**Bos taurus RRP9 (RRP9 protein)**

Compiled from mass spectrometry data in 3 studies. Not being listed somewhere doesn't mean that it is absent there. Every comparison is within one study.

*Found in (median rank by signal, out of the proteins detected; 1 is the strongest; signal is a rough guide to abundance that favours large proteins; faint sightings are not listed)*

* MDBK cells (Bos taurus with Caprine alphaherpesvirus 1); no. 1300 of 3100 (1 study)
* MDBK cells; no. 1400 of 3100 (1 study)
* blastocyst; no. 1500 of 2300 (1 study)
* myoblasts; no. 3200 of 4800 (1 study)